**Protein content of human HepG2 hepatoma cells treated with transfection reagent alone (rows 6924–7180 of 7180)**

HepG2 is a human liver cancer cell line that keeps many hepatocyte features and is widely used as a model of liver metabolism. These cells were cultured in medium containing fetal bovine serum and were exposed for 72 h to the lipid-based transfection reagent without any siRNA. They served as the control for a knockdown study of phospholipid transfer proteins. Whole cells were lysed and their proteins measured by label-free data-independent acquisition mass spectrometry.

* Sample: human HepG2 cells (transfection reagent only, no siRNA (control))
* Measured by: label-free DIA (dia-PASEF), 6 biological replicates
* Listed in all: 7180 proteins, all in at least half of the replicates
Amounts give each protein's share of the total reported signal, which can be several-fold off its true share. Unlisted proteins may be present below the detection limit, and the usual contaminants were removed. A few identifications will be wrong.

* SIPA1L1 (Signal-induced proliferation-associated 1-like protein 1) | 4 ppm
* REV3L (DNA polymerase zeta catalytic subunit) | 4 ppm
* CKMT1A (Creatine kinase U-type, mitochondrial) | 4 ppm
* MMGT1 (ER membrane protein complex subunit 5) | 4 ppm
* TMEM132A (Transmembrane protein 132A) | 4 ppm
* BAIAP2L2 (BAR/IMD domain-containing adapter protein 2-like 2) | 4 ppm
* MYOF (Myoferlin) | 4 ppm
* SENP7 (Sentrin-specific protease 7) | 4 ppm
* SH3BP5L (SH3 domain-binding protein 5-like) | 4 ppm
* SENP5 (Sentrin-specific protease 5) | 4 ppm
* SLC25A40 (Mitochondrial glutathione transporter SLC25A40) | 4 ppm
* CHN2 (Beta-chimaerin) | 3.9 ppm
* PALB2 (Partner and localizer of BRCA2) | 3.9 ppm
* DPYSL4 (Dihydropyrimidinase-related protein 4) | 3.9 ppm
* TRAPPC10 (Trafficking protein particle complex subunit 10) | 3.9 ppm
* DNAAF2 (Protein kintoun) | 3.9 ppm
* PDCL (Phosducin-like protein) | 3.9 ppm
* ABHD17B (Alpha/beta hydrolase domain-containing protein 17B) | 3.9 ppm
* SLC35G2 (Solute carrier family 35 member G2) | 3.9 ppm
* HID1 (Protein HID1) | 3.9 ppm
* PODXL2 (Podocalyxin-like protein 2) | 3.8 ppm
* UBOX5 (RING finger protein 37) | 3.8 ppm
* EDEM1 (ER degradation-enhancing alpha-mannosidase-like protein 1) | 3.8 ppm
* GON4L (GON-4-like protein) | 3.8 ppm
* CSPP1 (Centrosome and spindle pole-associated protein 1) | 3.8 ppm
* NAT8 (N-acetyltransferase 8) | 3.8 ppm
* MON1B (Vacuolar fusion protein MON1 homolog B) | 3.8 ppm
* KIAA0930 (Uncharacterized protein KIAA0930) | 3.8 ppm
* BCAS1 (Breast carcinoma-amplified sequence 1) | 3.8 ppm
* TRAF7 (E3 ubiquitin-protein ligase TRAF7) | 3.8 ppm
* INPP5K (Inositol polyphosphate 5-phosphatase K) | 3.8 ppm
* DEF8 (Differentially expressed in FDCP 8 homolog) | 3.8 ppm
* HSD11B2 (11-beta-hydroxysteroid dehydrogenase type 2) | 3.8 ppm
* TAF9B (Transcription initiation factor TFIID subunit 9B) | 3.8 ppm
* TCP11L1 (T-complex protein 11-like protein 1) | 3.7 ppm
* ZNF195 (Zinc finger protein 195) | 3.7 ppm
* TMEM248 (Transmembrane protein 248) | 3.7 ppm
* MNX1 (Motor neuron and pancreas homeobox protein 1) | 3.7 ppm
* AMDHD1 (Probable imidazolonepropionase) | 3.7 ppm
* EXOC3L4 (Exocyst complex component 3-like protein 4) | 3.7 ppm
* JAK3 (Tyrosine-protein kinase JAK3) | 3.7 ppm
* ZNFX1 (NFX1-type zinc finger-containing protein 1) | 3.7 ppm
* CIDEB (Lipid transferase CIDEB) | 3.7 ppm
* STMN3 (Stathmin-3) | 3.7 ppm
* FANCA (Fanconi anemia group A protein) | 3.7 ppm
* BTD (Biotinidase) | 3.7 ppm
* ADAT2 (tRNA-specific adenosine deaminase 2) | 3.7 ppm
* ASAH2 (Neutral ceramidase) | 3.7 ppm
* TAF10 (Transcription initiation factor TFIID subunit 10) | 3.7 ppm
* PHF19 (PHD finger protein 19) | 3.7 ppm
* ALG3 (Dol-P-Man:Man(5)GlcNAc(2)-PP-Dol alpha-1,3-mannosyltransferase) | 3.6 ppm
* IFT57 (Intraflagellar transport protein 57 homolog) | 3.6 ppm
* NFKBIE (NF-kappa-B inhibitor epsilon) | 3.6 ppm
* NCBP2AS2 (Protein NCBP2AS2) | 3.6 ppm
* PHF20 (PHD finger protein 20) | 3.6 ppm
* SNX14 (Sorting nexin-14) | 3.6 ppm
* PDIA2 (Protein disulfide-isomerase A2) | 3.6 ppm
* LRP5 (Low-density lipoprotein receptor-related protein 5) | 3.6 ppm
* RBMS2 (RNA-binding motif, single-stranded-interacting protein 2) | 3.6 ppm
* SNTA1 (Alpha-1-syntrophin) | 3.6 ppm
* MYBL2 (Myb-related protein B) | 3.6 ppm
* TMEM219 (Insulin-like growth factor-binding protein 3 receptor) | 3.6 ppm
* NAT1 (Arylamine N-acetyltransferase 1) | 3.5 ppm
* CPTP (Ceramide-1-phosphate transfer protein) | 3.5 ppm
* ARMCX5 (Armadillo repeat-containing X-linked protein 5) | 3.5 ppm
* SBF2 (Myotubularin-related protein 13) | 3.5 ppm
* POLR1H (DNA-directed RNA polymerase I subunit RPA12) | 3.5 ppm
* ANKRD16 (Ankyrin repeat domain-containing protein 16) | 3.5 ppm
* NDOR1 (NADPH-dependent diflavin oxidoreductase 1) | 3.5 ppm
* HK1 (Hexokinase-1) | 3.5 ppm
* TBC1D14 (TBC1 domain family member 14) | 3.5 ppm
* RAB3IP (Rab-3A-interacting protein) | 3.5 ppm
* MUTYH (Adenine DNA glycosylase) | 3.5 ppm
* TFDP2 (Transcription factor Dp-2) | 3.5 ppm
* ZNF292 (Zinc finger protein 292) | 3.4 ppm
* RILP (Rab-interacting lysosomal protein) | 3.4 ppm
* PSD4 (PH and SEC7 domain-containing protein 4) | 3.4 ppm
* DIAPH3 (Protein diaphanous homolog 3) | 3.4 ppm
* FAM120C (Constitutive coactivator of PPAR-gamma-like protein 2) | 3.4 ppm
* ETV3 (ETS translocation variant 3) | 3.4 ppm
* CDK16 (Cyclin-dependent kinase 16) | 3.3 ppm
* PPP4R4 (Serine/threonine-protein phosphatase 4 regulatory subunit 4) | 3.3 ppm
* KDM4B (Lysine-specific demethylase 4B) | 3.3 ppm
* TMCO3 (Transmembrane and coiled-coil domain-containing protein 3) | 3.3 ppm
* CHFR (E3 ubiquitin-protein ligase CHFR) | 3.3 ppm
* GAB2 (GRB2-associated-binding protein 2) | 3.3 ppm
* COP1 (E3 ubiquitin-protein ligase COP1) | 3.3 ppm
* SKIL (Ski-like protein) | 3.3 ppm
* CAMSAP2 (Calmodulin-regulated spectrin-associated protein 2) | 3.3 ppm
* NBEAL2 (Neurobeachin-like protein 2) | 3.3 ppm
* SNRNP35 (U11/U12 small nuclear ribonucleoprotein 35 kDa protein) | 3.3 ppm
* PPP1R3D (Protein phosphatase 1 regulatory subunit 3D) | 3.3 ppm
* SIKE1 (Suppressor of IKBKE 1) | 3.2 ppm
* PEAK1 (Inactive tyrosine-protein kinase PEAK1) | 3.2 ppm
* EAF2 (ELL-associated factor 2) | 3.2 ppm
* PSD3 (PH and SEC7 domain-containing protein 3) | 3.2 ppm
* MELK (Maternal embryonic leucine zipper kinase) | 3.2 ppm
* IL18 (Interleukin-18) | 3.2 ppm
* KLHL11 (Kelch-like protein 11) | 3.2 ppm
* ITGB3BP (Centromere protein R) | 3.2 ppm
* KIAA0753 (Protein moonraker) | 3.2 ppm
* TAF11 (Transcription initiation factor TFIID subunit 11) | 3.2 ppm
* ANKRD50 (Ankyrin repeat domain-containing protein 50) | 3.2 ppm
* BTN3A2 (Butyrophilin subfamily 3 member A2) | 3.1 ppm
* CEP63 (Centrosomal protein of 63 kDa) | 3.1 ppm
* HNF4G (Hepatocyte nuclear factor 4-gamma) | 3.1 ppm
* IL4R (Interleukin-4 receptor subunit alpha) | 3.1 ppm
* ZNF579 (Zinc finger protein 579) | 3.1 ppm
* UNC13B (Protein unc-13 homolog B) | 3.1 ppm
* ZNF358 (Zinc finger protein 358) | 3 ppm
* RAD52 (DNA repair protein RAD52 homolog) | 3 ppm
* WDR47 (WD repeat-containing protein 47) | 3 ppm
* TRPM4 (Transient receptor potential cation channel subfamily M member 4) | 3 ppm
* SETD9 (SET domain-containing protein 9) | 3 ppm
* ANKRD49 (Ankyrin repeat domain-containing protein 49) | 3 ppm
* ZSWIM8 (Zinc finger SWIM domain-containing protein 8) | 3 ppm
* ZBTB38 (Zinc finger and BTB domain-containing protein 38) | 3 ppm
* LIX1L (LIX1-like protein) | 3 ppm
* ITPRIPL2 (Inositol 1,4,5-trisphosphate receptor-interacting protein-like 2) | 3 ppm
* SLC25A35 (Solute carrier family 25 member 35) | 3 ppm
* PEX19 (Peroxisomal biogenesis factor 19) | 3 ppm
* MTCL1 (Microtubule cross-linking factor 1) | 2.9 ppm
* BRIP1 (Fanconi anemia group J protein) | 2.9 ppm
* DVL1 (Segment polarity protein dishevelled homolog DVL-1) | 2.9 ppm
* ACVR2A (Activin receptor type-2A) | 2.9 ppm
* SLC30A10 (Calcium/manganese antiporter SLC30A10) | 2.9 ppm
* SGK2 (Serine/threonine-protein kinase Sgk2) | 2.9 ppm
* JRK (Jerky protein homolog) | 2.9 ppm
* SGK3 (Serine/threonine-protein kinase Sgk3) | 2.9 ppm
* CARMIL1 (F-actin-uncapping protein LRRC16A) | 2.9 ppm
* LAGE3 (EKC/KEOPS complex subunit LAGE3) | 2.9 ppm
* CYP2J2 (Cytochrome P450 2J2) | 2.9 ppm
* PPP1R12B (Protein phosphatase 1 regulatory subunit 12B) | 2.9 ppm
* NDFIP1 (NEDD4 family-interacting protein 1) | 2.8 ppm
* MAP4K2 (Mitogen-activated protein kinase kinase kinase kinase 2) | 2.8 ppm
* EHD3 (EH domain-containing protein 3) | 2.8 ppm
* FAM234B (Protein FAM234B) | 2.8 ppm
* HNF1B (Hepatocyte nuclear factor 1-beta) | 2.8 ppm
* PAK1 (Serine/threonine-protein kinase PAK 1) | 2.8 ppm
* MBD4 (Methyl-CpG-binding domain protein 4) | 2.7 ppm
* F7 (Coagulation factor VII) | 2.7 ppm
* IPO13 (Importin-13) | 2.7 ppm
* CHST3 (Carbohydrate sulfotransferase 3) | 2.7 ppm
* RLIM (E3 ubiquitin-protein ligase RLIM) | 2.6 ppm
* B3GALNT2 (UDP-GalNAc:beta-1,3-N-acetylgalactosaminyltransferase 2) | 2.6 ppm
* NTAQ1 (Protein N-terminal glutamine amidohydrolase) | 2.6 ppm
* WDR62 (WD repeat-containing protein 62) | 2.6 ppm
* SH3TC1 (SH3 domain and tetratricopeptide repeat-containing protein 1) | 2.6 ppm
* NEK1 (Serine/threonine-protein kinase Nek1) | 2.6 ppm
* AHDC1 (Transcription factor Gibbin) | 2.6 ppm
* TMEM87B (Transmembrane protein 87B) | 2.5 ppm
* ARHGAP32 (Rho GTPase-activating protein 32) | 2.5 ppm
* SALL2 (Sal-like protein 2) | 2.5 ppm
* ZNF805 (Zinc finger protein 805) | 2.5 ppm
* THUMPD2 (U6 snRNA (guanine-N(2))-methyltransferase THUMPD2) | 2.5 ppm
* BUB1 (Mitotic checkpoint serine/threonine-protein kinase BUB1) | 2.5 ppm
* SECISBP2L (Selenocysteine insertion sequence-binding protein 2-like) | 2.5 ppm
* SHFL (Shiftless antiviral inhibitor of ribosomal frameshifting protein) | 2.5 ppm
* EPG5 (Ectopic P granules protein 5 homolog) | 2.5 ppm
* ST6GALNAC6 (Alpha-N-acetylgalactosaminide alpha-2,6-sialyltransferase 6) | 2.5 ppm
* SMCR8 (Guanine nucleotide exchange protein SMCR8) | 2.5 ppm
* TATDN3 (Deoxyribonuclease TATDN3) | 2.5 ppm
* SLC35A1 (CMP-sialic acid transporter) | 2.5 ppm
* CSF1 (Macrophage colony-stimulating factor 1) | 2.4 ppm
* LMBR1 (Limb region 1 protein homolog) | 2.4 ppm
* CEP76 (Centrosomal protein of 76 kDa) | 2.4 ppm
* NCOA7 (Nuclear receptor coactivator 7) | 2.4 ppm
* PAN2 (PAN2-PAN3 deadenylation complex catalytic subunit PAN2) | 2.4 ppm
* SPRED1 (Sprouty-related, EVH1 domain-containing protein 1) | 2.3 ppm
* MINDY2 (Ubiquitin carboxyl-terminal hydrolase MINDY-2) | 2.3 ppm
* C16orf87 (UPF0547 protein C16orf87) | 2.3 ppm
* SERGEF (Secretion-regulating guanine nucleotide exchange factor) | 2.3 ppm
* OSER1 (Oxidative stress-responsive serine-rich protein 1) | 2.3 ppm
* KDM6B (Lysine-specific demethylase 6B) | 2.3 ppm
* NEDD9 (Enhancer of filamentation 1) | 2.3 ppm
* ABCD4 (Lysosomal cobalamin transporter ABCD4) | 2.3 ppm
* FUT10 (GDP-fucose protein O-fucosyltransferase 3) | 2.3 ppm
* FAM135A (Protein FAM135A) | 2.3 ppm
* PRSS8 (Prostasin) | 2.3 ppm
* TRAPPC2 (Trafficking protein particle complex subunit 2) | 2.3 ppm
* SCYL3 (Protein-associating with the carboxyl-terminal domain of ezrin) | 2.2 ppm
* MCM8 (DNA helicase MCM8) | 2.2 ppm
* ZFP62 (Zinc finger protein 62 homolog) | 2.2 ppm
* B3GNT3 (N-acetyllactosaminide beta-1,3-N-acetylglucosaminyltransferase 3) | 2.2 ppm
* SLC25A51 (Mitochondrial nicotinamide adenine dinucleotide transporter SLC25A51) | 2.2 ppm
* SLC1A2 (Excitatory amino acid transporter 2) | 2.2 ppm
* RNF10 (E3 ubiquitin-protein ligase RNF10) | 2.2 ppm
* IRF9 (Interferon regulatory factor 9) | 2.1 ppm
* BRCA1 (Breast cancer type 1 susceptibility protein) | 2.1 ppm
* PHF20L1 (PHD finger protein 20-like protein 1) | 2.1 ppm
* MAML2 (Mastermind-like protein 2) | 2.1 ppm
* SECISBP2 (Selenocysteine insertion sequence-binding protein 2) | 2 ppm
* SPOP (Speckle-type POZ protein) | 2 ppm
* FOXN3 (Forkhead box protein N3) | 2 ppm
* SARG (Specifically androgen-regulated gene protein) | 2 ppm
* KNL1 (Outer kinetochore KNL1 complex subunit KNL1) | 2 ppm
* SENP8 (Sentrin-specific protease 8) | 1.9 ppm
* DUSP6 (Dual specificity protein phosphatase 6) | 1.9 ppm
* TOMM5 (Mitochondrial import receptor subunit TOM5 homolog) | 1.8 ppm
* ARID5B (AT-rich interactive domain-containing protein 5B) | 1.8 ppm
* DENND2B (DENN domain-containing protein 2B) | 1.8 ppm
* SRCIN1 (SRC kinase signaling inhibitor 1) | 1.7 ppm
* HDAC7 (Histone deacetylase 7) | 1.7 ppm
* ASAP2 (Arf-GAP with SH3 domain, ANK repeat and PH domain-containing protein 2) | 1.7 ppm
* NACA4P (Putative nascent polypeptide-associated complex subunit alpha-like protein) | 1.7 ppm
* EVL (Ena/VASP-like protein) | 1.7 ppm
* ZNF7 (Zinc finger protein 7) | 1.7 ppm
* NUDT12 (NAD-capped RNA hydrolase NUDT12) | 1.7 ppm
* MAP3K11 (Mitogen-activated protein kinase kinase kinase 11) | 1.7 ppm
* RAD51D (DNA repair protein RAD51 homolog 4) | 1.6 ppm
* ZNF503 (Zinc finger protein 503) | 1.6 ppm
* KDM4C (Lysine-specific demethylase 4C) | 1.6 ppm
* SH3RF1 (E3 ubiquitin-protein ligase SH3RF1) | 1.6 ppm
* ERO1B (ERO1-like protein beta) | 1.6 ppm
* MMP14 (Matrix metalloproteinase-14) | 1.6 ppm
* CRABP2 (Cellular retinoic acid-binding protein 2) | 1.6 ppm
* CD14 (Monocyte differentiation antigen CD14) | 1.6 ppm
* PHF12 (PHD finger protein 12) | 1.5 ppm
* MYSM1 (Deubiquitinase MYSM1) | 1.5 ppm
* RILPL1 (RILP-like protein 1) | 1.5 ppm
* CDC7 (Cell division cycle 7-related protein kinase) | 1.5 ppm
* ZSCAN2 (Zinc finger and SCAN domain-containing protein 2) | 1.5 ppm
* ARHGEF3 (Rho guanine nucleotide exchange factor 3) | 1.4 ppm
* SLC4A11 (Solute carrier family 4 member 11) | 1.4 ppm
* SETD1B (Histone-lysine N-methyltransferase SETD1B) | 1.4 ppm
* ZFYVE1 (Zinc finger FYVE domain-containing protein 1) | 1.4 ppm
* PIP5K1C (Phosphatidylinositol 4-phosphate 5-kinase type-1 gamma) | 1.4 ppm
* CDKL5 (Cyclin-dependent kinase-like 5) | 1.3 ppm
* MED31 (Mediator of RNA polymerase II transcription subunit 31) | 1.3 ppm
* AREL1 (Apoptosis-resistant E3 ubiquitin protein ligase 1) | 1.3 ppm
* RPGRIP1L (Protein fantom) | 1.3 ppm
* OSGIN1 (Oxidative stress-induced growth inhibitor 1) | 1.3 ppm
* R3HCC1L (Coiled-coil domain-containing protein R3HCC1L) | 1.2 ppm
* SCML1 (Sex comb on midleg-like protein 1) | 1.2 ppm
* TNIP2 (TNFAIP3-interacting protein 2) | 1.2 ppm
* IL1R1 (Interleukin-1 receptor type 1) | 1.1 ppm
* GTF2IRD1 (General transcription factor II-I repeat domain-containing protein 1) | 1.1 ppm
* PLXNA2 (Plexin-A2) | 1.1 ppm
* HAUS4 (HAUS augmin-like complex subunit 4) | 1.1 ppm
* BMPR2 (Bone morphogenetic protein receptor type-2) | 1.1 ppm
* ZNF267 (Zinc finger protein 267) | 1.1 ppm
* POP5 (Ribonuclease P/MRP protein subunit POP5) | 1.1 ppm
* ING2 (Inhibitor of growth protein 2) | 1.1 ppm
* TRIM65 (E3 ubiquitin-protein ligase TRIM65) | 1 ppm
* PHC1 (Polyhomeotic-like protein 1) | 1 ppm
* ELOVL6 (Very long chain fatty acid elongase 6) | 1 ppm
* SGCB (Beta-sarcoglycan) | 0.95 ppm
* CDH16 (Cadherin-16) | 0.82 ppm
* TBC1D8 (TBC1 domain family member 8) | 0.81 ppm
* CCT6B (T-complex protein 1 subunit zeta-2) | 0.76 ppm
* FBXO45 (F-box/SPRY domain-containing protein 1) | 0.73 ppm
* KAT6A (Histone acetyltransferase KAT6A) | 0.73 ppm
* PXDC1 (PX domain-containing protein 1) | 0.69 ppm
* POSTN (Periostin) | 0.59 ppm
* SRR (Serine racemase) | 0.5 ppm
* C1S (Complement C1s subcomponent) | 0.46 ppm
* SAYSD1 (SAYSvFN domain-containing protein 1) | 0.27 ppm